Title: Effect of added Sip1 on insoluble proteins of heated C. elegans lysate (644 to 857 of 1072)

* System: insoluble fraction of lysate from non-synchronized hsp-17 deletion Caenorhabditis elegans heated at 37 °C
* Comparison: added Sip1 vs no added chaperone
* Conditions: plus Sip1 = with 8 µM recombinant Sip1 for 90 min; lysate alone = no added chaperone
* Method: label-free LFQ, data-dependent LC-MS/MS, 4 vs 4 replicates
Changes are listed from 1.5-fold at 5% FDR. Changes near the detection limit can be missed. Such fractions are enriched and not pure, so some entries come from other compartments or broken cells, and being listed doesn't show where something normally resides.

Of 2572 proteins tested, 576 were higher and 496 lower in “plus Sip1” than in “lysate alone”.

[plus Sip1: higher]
* ads-1 (Alkyldihydroxyacetonephosphate synthase); 2.4-fold, 4/4 agree, q=0.0001
* natc-1 (Protein MAK10 homolog); 2.3-fold, 4/4 agree, q=0.01
* C01B10.11 (DUF7596 domain-containing protein); 2.3-fold, 4/4 agree, q=0.007
* C29F5.1 (START domain-containing protein); 2.3-fold, 4/4 agree, q=0.01
* CELE_H14E04.2 (Winged helix-turn-helix domain-containing protein); 2.3-fold, 4/4 agree, q=0.003
* cysl-3 (Cysteine synthase 3); 2.3-fold, 4/4 agree, q=0.0009
* map-2 (Methionine aminopeptidase 2); 2.3-fold, 4/4 agree, q=0.004
* cha-1 (Choline O-acetyltransferase); 2.3-fold, 4/4 agree, q=0.008
* ifb-1 (Intermediate filament protein ifb-1); 2.3-fold, 4/4 agree, q=0.04
* mec-12 (Tubulin alpha-3 chain); 2.3-fold, 4/4 agree, q=0.0003
* cpl-1 (Cathepsin L-like); 2.3-fold, 4/4 agree, q=0.009
* cest-33 (Esterase cest-33); 2.3-fold, 4/4 agree, q=0.04
* xpo-3 (Exportin-T); 2.3-fold, 4/4 agree, q=0.008
* cyc-1 (Cytochrome c domain-containing protein); 2.3-fold, 4/4 agree, q=0.01
* pyr-1 (Multifunctional protein pyr-1); 2.3-fold, 4/4 agree, q=3e-05
* qdpr-1 (Quinoid DihydroPteridine Reductase); 2.3-fold, 4/4 agree, q=0.003
* ncbp-2 (Nuclear cap-binding protein subunit 2); 2.3-fold, 4/4 agree, q=0.004
* toe-1 (HEAT repeat-containing protein 1 homolog); 2.3-fold, 4/4 agree, q=0.009
* idh-1 (Isocitrate dehydrogenase); 2.3-fold, 4/4 agree, q=2e-05
* pck-2 (Phosphoenolpyruvate carboxykinase (GTP)); 2.3-fold, 4/4 agree, q=0.0006
* lonp-1 (Lon protease homolog, mitochondrial); 2.3-fold, 4/4 agree, q=0.01
* bre-1 (GDP-mannose 4,6 dehydratase 1); 2.3-fold, 4/4 agree, q=3e-05
* gst-4 (Glutathione S-transferase 4); 2.3-fold, 4/4 agree, q=0.04
* rpl-30 (60S ribosomal protein L30); 2.3-fold, 4/4 agree, q=0.0006
* atic-1 (5-aminoimidazole-4-carboxamide ribonucleotide formyltransferase); 2.3-fold, 4/4 agree, q=0.01
* tba-1 (Tubulin alpha chain); 2.3-fold, 4/4 agree, q=0.004
* dkc-1 (Putative H/ACA ribonucleoprotein complex subunit 4); 2.3-fold, 4/4 agree, q=0.01
* egl-30 (Guanine nucleotide-binding protein subunit alpha); 2.3-fold, 4/4 agree, q=0.03
* rpb-8 (Probable DNA-directed RNA polymerases I, II, and III subunit RPABC3); 2.3-fold, 4/4 agree, q=0.02
* prp-21 (Pre-RNA processing 21); 2.2-fold, 4/4 agree, q=0.02
* pkc-3 (Protein kinase C-like 3); 2.2-fold, 4/4 agree, q=0.05
* prmt-9 (PRotein arginine MethylTransferase); 2.2-fold, 4/4 agree, q=0.007
* CELE_Y39A3CL.4 (TLDc domain-containing protein); 2.2-fold, 4/4 agree, q=0.03
* ehbp-1 (EH (Eps-15-homology) domain Binding Protein family); 2.2-fold, 4/4 agree, q=0.01
* mrps-9 (Small ribosomal subunit protein uS9m); 2.2-fold, 4/4 agree, q=0.008
* plrg-1 (WD_REPEATS_REGION domain-containing protein); 2.2-fold, 4/4 agree, q=0.05
* F14E5.2 (Golgi apparatus protein 1 homolog); 2.2-fold, 4/4 agree, q=0.001
* B0511.6 (RNA helicase); 2.2-fold, 4/4 agree, q=0.003
* CELE_Y55F3AM.13 (FH2 domain-containing protein); 2.2-fold, 4/4 agree, q=0.01
* eif-2beta (Eukaryotic translation initiation factor 2 subunit 2); 2.2-fold, 4/4 agree, q=0.002
* cgp-1 (GTP-binding protein cgp-1); 2.2-fold, 4/4 agree, q=0.003
* alh-11 (Aldedh domain-containing protein); 2.2-fold, 4/4 agree, q=0.01
* CELE_F23C8.5 (Electron transfer flavoprotein subunit beta); 2.2-fold, 4/4 agree, q=0.03
* eef-1B.1 (Probable elongation factor 1-beta/1-delta 1); 2.2-fold, 4/4 agree, q=0.03
* T26C12.1 (2-hydroxyacyl-CoA lyase 2); 2.2-fold, 4/4 agree, q=0.01
* ula-1 (NEDD8-activating enzyme E1 regulatory subunit); 2.2-fold, 4/4 agree, q=0.02
* B0495.5 (Uncharacterized protein B0495.5); 2.2-fold, 4/4 agree, q=0.01
* gst-10 (Glutathione S-transferase P 10); 2.2-fold, 4/4 agree, q=0.006
* usp-5 (Ubiquitin carboxyl-terminal hydrolase); 2.2-fold, 4/4 agree, q=7e-05
* C05D11.5 (Putative hydroxypyruvate isomerase); 2.2-fold, 4/4 agree, q=0.0005
* bgal-1 (Beta-galactosidase); 2.2-fold, 4/4 agree, q=0.009
* CELE_F08F8.7 (Ribulose-phosphate 3-epimerase); 2.2-fold, 4/4 agree, q=0.03
* crn-2 (Cell death-related nuclease 2); 2.2-fold, 4/4 agree, q=0.005
* CELE_Y43F8A.2 (Lipoprotein); 2.2-fold, 4/4 agree, q=0.01
* F59B2.3 (N-acetylglucosamine-6-phosphate deacetylase); 2.2-fold, 4/4 agree, q=0.002
* CELE_T09B4.8 (Alanine--glyoxylate aminotransferase 2, mitochondrial); 2.2-fold, 4/4 agree, q=0.03
* rpt-3 (Probable 26S proteasome regulatory subunit 6B); 2.2-fold, 4/4 agree, q=0.007
* C01B10.8 (Methyltranfer_dom domain-containing protein); 2.2-fold, 4/4 agree, q=0.02
* ulp-2 (Ubiquitin-like protease 2); 2.2-fold, 4/4 agree, q=0.004
* gfm-1 (Elongation factor G, mitochondrial); 2.2-fold, 4/4 agree, q=0.0001
* dpm-1 (Dolichol-phosphate mannosyltransferase subunit 1); 2.1-fold, 4/4 agree, q=0.03
* ark-1 (Ack-related non-receptor tyrosine kinase); 2.1-fold, 4/4 agree, q=0.008
* Y92H12BL.1 (Threonylcarbamoyladenosine tRNA methylthiotransferase); 2.1-fold, 4/4 agree, q=0.006
* soc-2 (Leucine-rich repeat protein soc-2); 2.1-fold, 4/4 agree, q=0.007
* mpk-1 (Mitogen-activated protein kinase mpk-1); 2.1-fold, 4/4 agree, q=0.04
* algn-2 (GDP-Man:Man(1)GlcNAc(2)-PP-Dol alpha-1,3-mannosyltransferase); 2.1-fold, 4/4 agree, q=0.005
* pah-1 (Phenylalanine-4-hydroxylase); 2.1-fold, 4/4 agree, q=0.008
* cpr-1 (Gut-specific cysteine proteinase); 2.1-fold, 4/4 agree, q=0.002
* hach-1 (3-hydroxyisobutyryl-CoA hydrolase, mitochondrial); 2.1-fold, 4/4 agree, q=0.01
* ger-1 (GDP-L-fucose synthase); 2.1-fold, 4/4 agree, q=0.02
* arx-5 (Probable actin-related protein 2/3 complex subunit 3); 2.1-fold, 4/4 agree, q=0.001
* sek-1 (Dual specificity mitogen-activated protein kinase kinase sek-1); 2.1-fold, 4/4 agree, q=0.001
* tbg-1 (Tubulin gamma chain); 2.1-fold, 4/4 agree, q=0.002
* mig-2 (Rac-like GTPase); 2.1-fold, 4/4 agree, q=0.006
* atp-2 (ATP synthase subunit beta, mitochondrial); 2.1-fold, 4/4 agree, q=0.0005
* oatr-1 (Probable ornithine aminotransferase, mitochondrial); 2.1-fold, 4/4 agree, q=2e-05
* pbs-7 (Proteasome subunit beta); 2.1-fold, 4/4 agree, q=5e-05
* ubh-1 (Ubiquitin carboxyl-terminal hydrolase); 2.1-fold, 4/4 agree, q=0.04
* npp-10 (Nuclear pore complex protein Nup98-Nup96); 2.1-fold, 4/4 agree, q=0.003
* CELE_T05H10.1 (USP domain-containing protein); 2.1-fold, 4/4 agree, q=0.007
* guk-1 (Guanylate kinase); 2.1-fold, 4/4 agree, q=0.01
* CELE_R04B5.5 (PKS_ER domain-containing protein); 2.1-fold, 4/4 agree, q=0.05
* cysl-2 (Bifunctional L-3-cyanoalanine synthase/cysteine synthase); 2.1-fold, 4/4 agree, q=0.02
* upb-1 (CN hydrolase domain-containing protein); 2.1-fold, 4/4 agree, q=0.02
* rpl-39 (Large ribosomal subunit protein eL39); 2-fold, 4/4 agree, q=0.03
* dab-1 (PID domain-containing protein); 2-fold, 4/4 agree, q=0.006
* eftu-2 (Tr-type G domain-containing protein); 2-fold, 4/4 agree, q=0.01
* rpt-5 (26S protease regulatory subunit 6A); 2-fold, 4/4 agree, q=0.006
* obr-4 (Oxysterol-binding protein); 2-fold, 4/4 agree, q=0.002
* spg-7 (AFG3-like protein spg-7); 2-fold, 4/4 agree, q=0.03
* cox-7c (Cytochrome c oxidase polypeptide VIIc); 2-fold, 4/4 agree, q=0.002
* sly-1 (SLY1 homolog); 2-fold, 4/4 agree, q=0.02
* ndx-9 (NAD-capped RNA hydrolase ndx-9); 2-fold, 4/4 agree, q=0.02
* trap-4 (Signal sequence receptor subunit delta); 2-fold, 4/4 agree, q=0.005
* ctsa-1.2 (Serine carboxypeptidase ctsa-1.2); 2-fold, 4/4 agree, q=0.01
* xrn-1 (5-3 exoribonuclease 1); 2-fold, 4/4 agree, q=0.006
* CELE_Y38F2AR.12 (Hydantoinase_B domain-containing protein); 2-fold, 4/4 agree, q=0.002
* F57B9.1 (Putative pyridoxamine 5'-phosphate oxidase); 2-fold, 4/4 agree, q=0.02
* fah-1 (Fumarylacetoacetase); 2-fold, 4/4 agree, q=0.02
* ubc-20 (E2 ubiquitin-conjugating enzyme); 2-fold, 4/4 agree, q=0.004
* acs-1 (Fatty Acid CoA Synthetase family); 2-fold, 4/4 agree, q=0.02
* cdc-48.2 (Transitional endoplasmic reticulum ATPase homolog 2); 2-fold, 4/4 agree, q=0.04
* trap-1 (Signal sequence receptor subunit alpha); 2-fold, 4/4 agree, q=0.02
* spt-16 (FACT complex subunit spt-16); 2-fold, 4/4 agree, q=0.02
* gfat-1 (Glutamine--fructose-6-phosphate transaminase (isomerizing)); 2-fold, 4/4 agree, q=0.003
* lron-7 (LRRCT domain-containing protein); 2-fold, 4/4 agree, q=0.04
* ogt-1 (UDP-N-acetylglucosamine--peptide N-acetylglucosaminyltransferase); 2-fold, 4/4 agree, q=0.0008

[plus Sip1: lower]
* T22D1.3 (Inosine-5'-monophosphate dehydrogenase); 1.9-fold, 4/4 agree, q=0.0001
* CELE_F40E10.5 (DUF148 domain-containing protein); 1.9-fold, 4/4 agree, q=0.0005
* CELE_Y71H2AM.2 (Phosphatidylinositol-4,5-bisphosphate 4-phosphatase); 1.9-fold, 4/4 agree, q=0.005
* nubp-1 (Cytosolic Fe-S cluster assembly factor NUBP1 homolog); 1.9-fold, 4/4 agree, q=0.01
* CELE_Y67D8A.2 (Phosphorylase b kinase regulatory subunit); 1.9-fold, 4/4 agree, q=0.02
* vig-1 (HABP4_PAI-RBP1 domain-containing protein); 1.9-fold, 4/4 agree, q=0.003
* tbc-3 (Rab-GAP TBC domain-containing protein); 1.9-fold, 3/3 agree, q=0.03
* dlat-1 (Dihydrolipoyllysine-residue acetyltransferase component of pyruvate dehydrogenase complex, mitochondrial); 1.9-fold, 4/4 agree, q=0.001
* haf-9 (ABC transmembrane type-1 domain-containing protein); 1.9-fold, 4/4 agree, q=0.0005
* pmp-4 (Peroxisomal Membrane Protein related); 1.9-fold, 4/4 agree, q=0.005
* atp-5 (ATP synthase subunit d, mitochondrial); 1.9-fold, 4/4 agree, q=0.0003
* CELE_T24B8.7 (Ubiquitin carboxyl-terminal hydrolase); 1.9-fold, 4/4 agree, q=0.004
* ule-4 (UPF0375 protein ule-4); 1.9-fold, 4/4 agree, q=0.0008
* vha-8 (V-type proton ATPase subunit E); 1.9-fold, 4/4 agree, q=9e-05
* crml-1 (Carm_PH domain-containing protein); 1.9-fold, 4/4 agree, q=0.03
* C05D9.3 (Uncharacterized integrin beta-like protein C05D9.3); 1.9-fold, 4/4 agree, q=0.007
* mct-2 (MFS domain-containing protein); 1.9-fold, 4/4 agree, q=0.01
* hsp-60 (Chaperonin homolog Hsp-60, mitochondrial); 1.8-fold, 4/4 agree, q=0.0009
* sec-15 (Exocyst complex component 6); 1.8-fold, 4/4 agree, q=0.004
* gex-3 (Membrane-associated protein gex-3); 1.8-fold, 4/4 agree, q=0.02
* CELE_ZC247.1 (63 kDa sperm flagellar membrane protein); 1.8-fold, 4/4 agree, q=0.01
* CELE_Y53C12B.1 (WD_REPEATS_REGION domain-containing protein); 1.8-fold, 4/4 agree, q=0.02
* rpl-34 (60S ribosomal protein L34); 1.8-fold, 4/4 agree, q=0.0001
* C27F2.4 (Methyltransferase BUD23); 1.8-fold, 4/4 agree, q=0.05
* atp-3 (ATP synthase subunit O, mitochondrial); 1.8-fold, 4/4 agree, q=0.0001
* dhs-28 (SCP2 domain-containing protein); 1.8-fold, 4/4 agree, q=7e-05
* unc-11 (Phosphatidylinositol-binding clathrin assembly protein unc-11); 1.8-fold, 4/4 agree, q=0.002
* lpin-1 (LNS2 domain-containing protein); 1.8-fold, 4/4 agree, q=0.002
* pcm-1 (Protein-L-isoaspartate O-methyltransferase); 1.8-fold, 3/3 agree, q=0.01
* srpa-68 (Signal recognition particle subunit SRP68); 1.8-fold, 4/4 agree, q=0.001
* rpl-26 (Large ribosomal subunit protein uL24); 1.8-fold, 4/4 agree, q=0.0008
* sao-1 (Suppressor of aph-1); 1.8-fold, 4/4 agree, q=0.05
* asb-1 (ATP synthase F(0) complex subunit B1, mitochondrial); 1.8-fold, 4/4 agree, q=0.0003
* cav-1 (Caveolin-1); 1.8-fold, 4/4 agree, q=0.004
* ubq-2/ubq-1 (Ubiquitin-ribosomal protein eL40 fusion protein); 1.8-fold, 4/4 agree, q=0.01
* sma-1 (Spectrin beta chain); 1.8-fold, 4/4 agree, q=0.01
* ribo-1 (Dolichyl-diphosphooligosaccharide--protein glycosyltransferase subunit 1); 1.8-fold, 4/4 agree, q=0.002
* sec-31 (WD_REPEATS_REGION domain-containing protein); 1.8-fold, 4/4 agree, q=0.003
* rps-28 (Small ribosomal subunit protein eS28); 1.8-fold, 4/4 agree, q=0.007
* riok-1 (Serine/threonine-protein kinase RIO1); 1.8-fold, 3/3 agree, q=0.04
* ooc-5 (Torsin-like protein); 1.8-fold, 4/4 agree, q=0.006
* itx-1 (InTestinal NeureXin-like); 1.8-fold, 4/4 agree, q=0.008
* chin-1 (CHImaeriN (Rac-GTPase-activating protein) homolog); 1.8-fold, 4/4 agree, q=0.03
* ufc-1 (Ubiquitin-fold modifier-conjugating enzyme 1); 1.8-fold, 3/3 agree, q=0.03
* cisd-3.2 (CDGSH Iron Sulfur Domain protein homolog); 1.8-fold, 4/4 agree, q=0.006
* C38C10.2 (Uncharacterized transporter slc-17.2); 1.8-fold, 4/4 agree, q=0.02
* F54A3.5 (MICOS complex subunit Mic10); 1.8-fold, 4/4 agree, q=0.03
* apb-3 (AP-3 complex subunit beta); 1.8-fold, 4/4 agree, q=0.04
* B0495.7 (Putative endoplasmic reticulum metallopeptidase 1-A); 1.8-fold, 4/4 agree, q=0.008
* his-3 (Histone H2A); 1.8-fold, 4/4 agree, q=0.006
* unc-27 (Troponin I 2); 1.8-fold, 4/4 agree, q=0.004
* rars-1 (Probable arginine--tRNA ligase, cytoplasmic); 1.8-fold, 4/4 agree, q=0.002
* CELE_K10C3.4 (Transmembrane protein 98); 1.8-fold, 4/4 agree, q=0.01
* adr-2 (Double-stranded RNA-specific adenosine deaminase adr-2); 1.8-fold, 4/4 agree, q=0.02
* hipr-1 (Huntington interacting protein related 1); 1.8-fold, 4/4 agree, q=0.0009
* cup-14 (RUN domain-containing protein); 1.8-fold, 4/4 agree, q=0.02
* spk-1 (Serine/threonine-protein kinase spk-1); 1.8-fold, 4/4 agree, q=0.04
* sec-61.a (Plug_translocon domain-containing protein); 1.7-fold, 4/4 agree, q=0.008
* lec-4 (Galectin); 1.7-fold, 4/4 agree, q=0.004
* hgap-1 (Rap-GAP domain-containing protein); 1.7-fold, 4/4 agree, q=0.05
* vti-1 (t-SNARE coiled-coil homology domain-containing protein); 1.7-fold, 4/4 agree, q=0.01
* cyn-3 (Peptidyl-prolyl cis-trans isomerase 3); 1.7-fold, 4/4 agree, q=0.001
* CELE_Y6E2A.4 (SUN domain-containing protein); 1.7-fold, 4/4 agree, q=0.02
* eat-6 (Sodium/potassium-transporting ATPase subunit alpha); 1.7-fold, 4/4 agree, q=0.0007
* tiar-2 (TIA-1/TIAL RNA binding protein homolog); 1.7-fold, 4/4 agree, q=0.01
* taap-1 (TAil-Anchored Protein); 1.7-fold, 4/4 agree, q=0.002
* ndua-12 (Probable NADH dehydrogenase [ubiquinone] 1 alpha subcomplex subunit 12); 1.7-fold, 4/4 agree, q=0.006
* lmp-1 (LAMP family protein lmp-1); 1.7-fold, 4/4 agree, q=0.006
* CELE_R07E4.3 (Complex III subunit 8); 1.7-fold, 4/4 agree, q=0.02
* ech-8 (Enoyl-CoA Hydratase); 1.7-fold, 4/4 agree, q=0.02
* rpb-7 (DNA-directed RNA polymerase II subunit RPB7); 1.7-fold, 4/4 agree, q=0.02
* fib-1 (rRNA 2'-O-methyltransferase fibrillarin); 1.7-fold, 4/4 agree, q=0.0002
* CELE_K01C8.1 (Threonine ammonia-lyase); 1.7-fold, 4/4 agree, q=0.05
* skr-1 (Skp1-related protein); 1.7-fold, 4/4 agree, q=0.01
* CELE_ZK105.1 (DUF19 domain-containing protein); 1.7-fold, 4/4 agree, q=0.05
* CELE_Y54G11A.7 (Tetratricopeptide repeat protein 38); 1.7-fold, 4/4 agree, q=0.001
* CELE_K05C4.5 (WD_REPEATS_REGION domain-containing protein); 1.7-fold, 4/4 agree, q=0.03
* cdk-5 (Cyclin-dependent-like kinase 5); 1.7-fold, 4/4 agree, q=0.03
* perm-4 (PERMeable eggshell); 1.7-fold, 4/4 agree, q=0.01
* lin-40 (DIOX_N domain-containing protein); 1.7-fold, 4/4 agree, q=0.0003
* CELE_M01G5.3 (Transmembrane protein 120 homolog); 1.7-fold, 4/4 agree, q=0.006
* C53D5.5 (Gamma-glutamyltranspeptidase 1); 1.7-fold, 4/4 agree, q=0.03
* hum-1 (Heavy chain, Unconventional Myosin); 1.7-fold, 4/4 agree, q=0.04
* cyn-1 (Peptidyl-prolyl cis-trans isomerase 1); 1.7-fold, 4/4 agree, q=0.003
* par-5 (14-3-3-like protein 1); 1.7-fold, 4/4 agree, q=0.001
* symk-1 (SYMpleKin cleavage and polyadenylation factor); 1.7-fold, 4/4 agree, q=0.02
* lgg-2 (Protein lgg-2); 1.7-fold, 4/4 agree, q=0.02
* CELE_D2030.2 (ATP-dependent Clp protease ATP-binding subunit clpX-like, mitochondrial); 1.7-fold, 4/4 agree, q=0.008
* cey-1 (CSD_1 domain-containing protein); 1.7-fold, 4/4 agree, q=0.02
* dhc-1 (Dynein heavy chain, cytoplasmic); 1.7-fold, 4/4 agree, q=0.001
* CELE_Y82E9BR.14 (GLTP domain-containing protein); 1.7-fold, 4/4 agree, q=0.02
* CELE_Y57G11C.43 (Protein KTI12 homolog); 1.7-fold, 4/4 agree, q=0.04
* tmed-4 (GOLD domain-containing protein); 1.7-fold, 4/4 agree, q=0.03
* tpa-1 (Protein kinase C-like 1); 1.7-fold, 4/4 agree, q=0.006
* yars-1 (Tyrosine--tRNA ligase); 1.7-fold, 4/4 agree, q=0.0005
* CELE_R148.3 (DUF2846 domain-containing protein); 1.7-fold, 4/4 agree, q=0.03
* nkb-1 (Sodium/potassium-transporting ATPase subunit beta-1); 1.7-fold, 4/4 agree, q=0.005
* CELE_W10C8.5 (Arginine kinase); 1.7-fold, 4/4 agree, q=0.0005
* CELE_Y41D4A.6 (Glutamyl-tRNA(Gln) amidotransferase subunit A, mitochondrial); 1.7-fold, 4/4 agree, q=0.03
* alh-1 (Aldedh domain-containing protein); 1.7-fold, 4/4 agree, q=0.0003
* spr-5 (Lysine-specific histone demethylase 1); 1.6-fold, 4/4 agree, q=0.004
* eif-3.C (Eukaryotic translation initiation factor 3 subunit C); 1.6-fold, 4/4 agree, q=0.0003
* C01C10.2 (Uncharacterized protein C01C10.2); 1.6-fold, 4/4 agree, q=0.04
* ced-10 (Ras-related protein ced-10); 1.6-fold, 4/4 agree, q=0.007
* C07A12.7 (GAT domain-containing protein); 1.6-fold, 4/4 agree, q=0.03
* ftn-1 (Ferritin); 1.6-fold, 4/4 agree, q=0.01
* emc-2 (ER membrane protein complex subunit 2); 1.6-fold, 4/4 agree, q=0.01